== LOC100281042, Phenylalanine ammonia-lyase, Zea mays [A0A1D6E5Y8] ==

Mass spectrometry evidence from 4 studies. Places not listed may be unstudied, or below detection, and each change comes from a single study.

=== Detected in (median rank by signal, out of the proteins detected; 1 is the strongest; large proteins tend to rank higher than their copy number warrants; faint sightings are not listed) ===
• leaf | #780 of 1500 (1 study)
• root | #880 of 1700 (2 studies, 400 to 1400)

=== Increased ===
• Herbaspirillum seropedicae HRC54 inoculation vs uninoculated [roots of maize seedlings (var. Dekalb 7815) grown in CaCl2 solution]: 6x (n=3)

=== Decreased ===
• low nitrogen (10% N) vs high nitrogen (100% N) [roots of popcorn inbred line L80 (low nitrogen use efficiency) at V6 stage]: quantified only in L80 high N (n=3)
• PEG osmotic stress vs control in sensitive line [roots of popcorn maize seedlings of the osmotic-sensitive inbred line 1877-3]: quantified only in Sensitive control (n=3)